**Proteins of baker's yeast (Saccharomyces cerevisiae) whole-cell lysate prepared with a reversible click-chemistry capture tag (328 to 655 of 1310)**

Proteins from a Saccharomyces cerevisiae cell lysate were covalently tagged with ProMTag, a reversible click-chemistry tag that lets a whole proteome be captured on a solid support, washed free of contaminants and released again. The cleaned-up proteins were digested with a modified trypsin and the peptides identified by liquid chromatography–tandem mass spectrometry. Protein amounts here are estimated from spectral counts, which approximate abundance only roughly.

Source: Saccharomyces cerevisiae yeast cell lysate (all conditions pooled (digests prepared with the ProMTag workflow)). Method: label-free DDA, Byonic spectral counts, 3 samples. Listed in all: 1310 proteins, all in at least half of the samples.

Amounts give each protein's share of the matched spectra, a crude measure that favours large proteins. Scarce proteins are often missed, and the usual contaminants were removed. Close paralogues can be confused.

| symbol | accession | abundance (%) |
| --- | --- | --- |
| RPL9A | P05738 | 0.068 |
| SER1 | P33330 | 0.068 |
| APE1 | P14904 | 0.068 |
| NEW1 | Q08972 | 0.068 |
| DPM1 | P14020 | 0.068 |
| SFA1 | P32771 | 0.067 |
| SUB2 | Q07478 | 0.067 |
| ARO9 | P38840 | 0.067 |
| GIS2 | P53849 | 0.067 |
| SDH1 | Q00711 | 0.067 |
| THR1 | P17423 | 0.066 |
| VMA13 | P41807 | 0.066 |
| EGD1 | Q02642 | 0.066 |
| MRH1 | Q12117 | 0.065 |
| OM45 | P16547 | 0.065 |
| PBI2 | P0CT04 | 0.065 |
| HCR1 | Q05775 | 0.065 |
| YNR034W-A | Q3E841 | 0.065 |
| SAC6 | P32599 | 0.065 |
| RNR2 | P09938 | 0.065 |
| OLE1 | P21147 | 0.065 |
| RPT5 | P33297 | 0.064 |
| MVD1 | P32377 | 0.064 |
| ARO3 | P14843 | 0.064 |
| IMD4 | P50094 | 0.064 |
| ARG5,6 | Q01217 | 0.064 |
| RPL24B | P24000 | 0.064 |
| CCT3 | P39077 | 0.063 |
| GCV3 | P39726 | 0.063 |
| ERG6 | P25087 | 0.063 |
| ACP1 | P32463 | 0.063 |
| APE2 | P32454 | 0.063 |
| PRB1 | P09232 | 0.063 |
| TRP2 | P00899 | 0.063 |
| ADI1 | Q03677 | 0.063 |
| RPS28A | Q3E7X9 | 0.063 |
| TPM1 | P17536 | 0.063 |
| RPL39 | P04650 | 0.063 |
| YRB1 | P41920 | 0.062 |
| LYS20 | P48570 | 0.062 |
| CCS1 | P40202 | 0.062 |
| MAE1 | P36013 | 0.062 |
| CCT8 | P47079 | 0.061 |
| RPL16A | P26784 | 0.061 |
| HNT1 | Q04344 | 0.061 |
| PDB1 | P32473 | 0.061 |
| GLT1 | Q12680 | 0.061 |
| SEC31 | P38968 | 0.061 |
| PHO88 | P38264 | 0.06 |
| NSR1 | P27476 | 0.06 |
| FKS1 | P38631 | 0.06 |
| TIF11 | P38912 | 0.06 |
| EDE1 | P34216 | 0.059 |
| SEC23 | P15303 | 0.059 |
| SUP35 | P05453 | 0.059 |
| ECM33 | P38248 | 0.059 |
| YRA1 | Q12159 | 0.058 |
| NIP1 | P32497 | 0.058 |
| MES1 | P00958 | 0.058 |
| APE3 | P37302 | 0.058 |
| ARO2 | P28777 | 0.058 |
| RPT1 | P33299 | 0.058 |
| CCT4 | P39078 | 0.058 |
| MET22 | P32179 | 0.057 |
| CMD1 | P06787 | 0.057 |
| HMF1 | P40037 | 0.057 |
| OYE3 | P41816 | 0.057 |
| RPL42B | P0CX28 | 0.056 |
| FPR2 | P32472 | 0.056 |
| DBP2 | P24783 | 0.056 |
| PST2 | Q12335 | 0.056 |
| VMA10 | P48836 | 0.056 |
| RRP5 | Q05022 | 0.056 |
| YPT1 | P01123 | 0.056 |
| RNR4 | P49723 | 0.055 |
| LSC2 | P53312 | 0.055 |
| YGR054W | P53235 | 0.055 |
| LSC1 | P53598 | 0.055 |
| HRI1 | Q05905 | 0.055 |
| GLR1 | P41921 | 0.055 |
| BNA1 | P47096 | 0.055 |
| HTA1 | P04911 | 0.055 |
| NSP1 | P14907 | 0.055 |
| RPN2 | P32565 | 0.054 |
| DYS1 | P38791 | 0.054 |
| RVB1 | Q03940 | 0.054 |
| VMA5 | P31412 | 0.054 |
| RPS7B | P48164 | 0.054 |
| GPD1 | Q00055 | 0.054 |
| ACO2 | P39533 | 0.054 |
| KGD1 | P20967 | 0.053 |
| CCT7 | P42943 | 0.053 |
| RPS1B | P23248 | 0.053 |
| RPE1 | P46969 | 0.052 |
| URA7 | P28274 | 0.052 |
| RPS27A | P35997 | 0.052 |
| HHT1 | P61830 | 0.052 |
| YMR315W | Q04869 | 0.052 |
| MIR1 | P23641 | 0.052 |
| RPO21 | P04050 | 0.052 |
| TOM70 | P07213 | 0.052 |
| DAK1 | P54838 | 0.051 |
| ARI1 | P53111 | 0.051 |
| SCS2 | P40075 | 0.05 |
| ARG4 | P04076 | 0.05 |
| WWM1 | P43582 | 0.05 |
| HXT7 | P39004 | 0.05 |
| FRD1 | P32614 | 0.049 |
| RPT6 | Q01939 | 0.049 |
| FAA1 | P30624 | 0.049 |
| RLI1 | Q03195 | 0.049 |
| CRN1 | Q06440 | 0.049 |
| YGL242C | P53066 | 0.049 |
| IDH1 | P28834 | 0.049 |
| YPT31 | P38555 | 0.049 |
| IDH2 | P28241 | 0.049 |
| ILV6 | P25605 | 0.048 |
| FUM1 | P08417 | 0.048 |
| DEF1 | P35732 | 0.048 |
| LYS12 | P40495 | 0.048 |
| RPS26A | P39938 | 0.048 |
| PYP1 | P53981 | 0.047 |
| NOP13 | P53883 | 0.047 |
| FAA4 | P47912 | 0.047 |
| NCL1 | P38205 | 0.047 |
| PBP1 | P53297 | 0.047 |
| ILV1 | P00927 | 0.047 |
| SNU13 | P39990 | 0.047 |
| SEC14 | P24280 | 0.047 |
| SRO9 | P25567 | 0.047 |
| NPL3 | Q01560 | 0.046 |
| ATP7 | P30902 | 0.046 |
| FSH1 | P38777 | 0.046 |
| NHP6A | P11632 | 0.046 |
| GRE3 | P38715 | 0.046 |
| ARF1 | P11076 | 0.046 |
| GFA1 | P14742 | 0.046 |
| CBR1 | P38626 | 0.045 |
| GSP1 | P32835 | 0.045 |
| EIS1 | Q05050 | 0.045 |
| PRX1 | P34227 | 0.045 |
| TIF35 | Q04067 | 0.045 |
| RAS2 | P01120 | 0.045 |
| HBN1 | Q96VH4 | 0.044 |
| PAN1 | P32521 | 0.044 |
| PRO3 | P32263 | 0.044 |
| HSP82 | P02829 | 0.044 |
| RPL6A | Q02326 | 0.044 |
| COF1 | Q03048 | 0.044 |
| ATP5 | P09457 | 0.044 |
| SHM1 | P37292 | 0.044 |
| YNL247W | P53852 | 0.044 |
| RVS167 | P39743 | 0.043 |
| RPT4 | P53549 | 0.043 |
| RPP2B | P02400 | 0.043 |
| FCY1 | Q12178 | 0.043 |
| COP1 | P53622 | 0.043 |
| LYS21 | Q12122 | 0.042 |
| RPN1 | P38764 | 0.042 |
| YNK1 | P36010 | 0.042 |
| CDC12 | P32468 | 0.042 |
| PRE6 | P40303 | 0.042 |
| ARA1 | P38115 | 0.042 |
| SSA4 | P22202 | 0.042 |
| RPL37B | P51402 | 0.041 |
| FPR3 | P38911 | 0.041 |
| SMT3 | Q12306 | 0.041 |
| PRE5 | P40302 | 0.041 |
| TIF34 | P40217 | 0.04 |
| DBP5 | P20449 | 0.039 |
| MRP8 | P35719 | 0.039 |
| URA6 | P15700 | 0.039 |
| NFU1 | P32860 | 0.039 |
| YCK2 | P23292 | 0.038 |
| MDH3 | P32419 | 0.038 |
| SHP1 | P34223 | 0.038 |
| NHP2 | P32495 | 0.038 |
| HAM1 | P47119 | 0.038 |
| RPN10 | P38886 | 0.038 |
| YML079W | Q03629 | 0.038 |
| SOD2 | P00447 | 0.038 |
| YML131W | Q03102 | 0.038 |
| QCR7 | P00128 | 0.038 |
| RBL2 | P48606 | 0.038 |
| SUI2 | P20459 | 0.038 |
| RPL40A | P0CH08 | 0.037 |
| SHB17 | P36136 | 0.037 |
| LYS1 | P38998 | 0.037 |
| YLR257W | Q06146 | 0.037 |
| TCB3 | Q03640 | 0.037 |
| HSP78 | P33416 | 0.037 |
| RPL26A | P05743 | 0.037 |
| UBP6 | P43593 | 0.037 |
| RPP2A | P05319 | 0.037 |
| SUI1 | P32911 | 0.037 |
| SUP45 | P12385 | 0.037 |
| ARP3 | P47117 | 0.036 |
| BBC1 | P47068 | 0.036 |
| PNC1 | P53184 | 0.036 |
| RPA190 | P10964 | 0.035 |
| YBR085C-A | O43137 | 0.035 |
| HCH1 | P53834 | 0.035 |
| GCS1 | P35197 | 0.035 |
| NAP1 | P25293 | 0.035 |
| BCY1 | P07278 | 0.035 |
| SEC4 | P07560 | 0.035 |
| PRE7 | P23724 | 0.035 |
| PRE9 | P23638 | 0.035 |
| UGA1 | P17649 | 0.035 |
| SPT16 | P32558 | 0.035 |
| NOP2 | P40991 | 0.035 |
| MIS1 | P09440 | 0.034 |
| RPL22A | P05749 | 0.034 |
| LHP1 | P33399 | 0.034 |
| SCL1 | P21243 | 0.034 |
| YSA1 | Q01976 | 0.034 |
| RIM1 | P32445 | 0.034 |
| TY1B-DR4 | Q07793 | 0.034 |
| RNR1 | P21524 | 0.034 |
| ATP4 | P05626 | 0.034 |
| HIS1 | P00498 | 0.034 |
| TUB2 | P02557 | 0.034 |
| YKE2 | P52553 | 0.034 |
| ADH3 | P07246 | 0.034 |
| TRX3 | P25372 | 0.034 |
| LTP1 | P40347 | 0.034 |
| CPR5 | P35176 | 0.034 |
| RPN11 | P43588 | 0.034 |
| RTC3 | P38804 | 0.034 |
| YCP4 | P25349 | 0.034 |
| GDI1 | P39958 | 0.034 |
| SYP1 | P25623 | 0.033 |
| ARG7 | Q04728 | 0.033 |
| DDP1 | Q99321 | 0.033 |
| HIS7 | P33734 | 0.033 |
| GPP2 | P40106 | 0.033 |
| ZPR1 | P53303 | 0.032 |
| TCP1 | P12612 | 0.032 |
| HAS1 | Q03532 | 0.032 |
| RTN2 | Q12443 | 0.032 |
| TPA1 | P40032 | 0.032 |
| YKT6 | P36015 | 0.032 |
| NUG1 | P40010 | 0.032 |
| PDX3 | P38075 | 0.032 |
| MET3 | P08536 | 0.032 |
| TY1B-NL1 | Q12112 | 0.032 |
| URA1 | P28272 | 0.032 |
| SAR1 | P20606 | 0.031 |
| ALD5 | P40047 | 0.031 |
| PRS5 | Q12265 | 0.031 |
| STF2 | P16965 | 0.031 |
| CDC3 | P32457 | 0.031 |
| URA3 | P03962 | 0.031 |
| MGE1 | P38523 | 0.031 |
| GOR1 | P53839 | 0.031 |
| ADE1 | P27616 | 0.03 |
| HSP42 | Q12329 | 0.03 |
| RPP1A | P05318 | 0.03 |
| WRS1 | Q12109 | 0.03 |
| KGD2 | P19262 | 0.03 |
| HYR1 | P40581 | 0.03 |
| ALO1 | P54783 | 0.03 |
| RPA49 | Q01080 | 0.03 |
| SPT5 | P27692 | 0.03 |
| SRP1 | Q02821 | 0.03 |
| COX6 | P00427 | 0.03 |
| CUB1 | Q08977 | 0.03 |
| CYT1 | P07143 | 0.029 |
| TPS3 | P38426 | 0.029 |
| VAC8 | P39968 | 0.029 |
| DST1 | P07273 | 0.029 |
| ADE13 | Q05911 | 0.029 |
| TUP1 | P16649 | 0.029 |
| PRS1 | P32895 | 0.029 |
| AHA1 | Q12449 | 0.029 |
| CUE5 | Q08412 | 0.029 |
| SEC26 | P41810 | 0.029 |
| BDH1 | P39714 | 0.029 |
| YBL036C | P38197 | 0.029 |
| DBP3 | P20447 | 0.029 |
| HMO1 | Q03973 | 0.028 |
| SPN1 | Q06505 | 0.028 |
| RPS29B | P41058 | 0.028 |
| FRM2 | P37261 | 0.028 |
| PUB1 | P32588 | 0.028 |
| COX12 | Q01519 | 0.028 |
| RPC40 | P07703 | 0.028 |
| GAS5 | Q08193 | 0.028 |
| MRT4 | P33201 | 0.028 |
| GET3 | Q12154 | 0.028 |
| TUM1 | Q08686 | 0.028 |
| CBF5 | P33322 | 0.028 |
| SEC21 | P32074 | 0.028 |
| ERG1 | P32476 | 0.028 |
| PEP4 | P07267 | 0.028 |
| SPF1 | P39986 | 0.028 |
| TMA46 | Q12000 | 0.028 |
| YHI9 | P38765 | 0.028 |
| MSC1 | Q03104 | 0.028 |
| YGP1 | P38616 | 0.028 |
| VTC4 | P47075 | 0.028 |
| RVS161 | P25343 | 0.028 |
| RVB2 | Q12464 | 0.028 |
| RPB2 | P08518 | 0.027 |
| UTH1 | P36135 | 0.027 |
| RPT3 | P33298 | 0.027 |
| TUB1 | P09733 | 0.027 |
| SSS1 | P35179 | 0.027 |
| PUP2 | P32379 | 0.027 |
| NDI1 | P32340 | 0.027 |
| MIC60 | P36112 | 0.027 |
| VPH1 | P32563 | 0.027 |
| RPS26B | P39939 | 0.026 |
| ARX1 | Q03862 | 0.026 |
| GLO1 | P50107 | 0.026 |
| RPA135 | P22138 | 0.026 |
| HRP1 | Q99383 | 0.026 |
| GPH1 | P06738 | 0.026 |
| DSK2 | P48510 | 0.026 |
| NET1 | P47035 | 0.026 |
| IST2 | P38250 | 0.026 |
| TOM40 | P23644 | 0.026 |
| PET10 | P36139 | 0.026 |
| NUP2 | P32499 | 0.026 |
| GPD2 | P41911 | 0.026 |
| TY2B-LR1 | P0C2J3 | 0.025 |
| YHM2 | Q04013 | 0.025 |
| DRE2 | P36152 | 0.025 |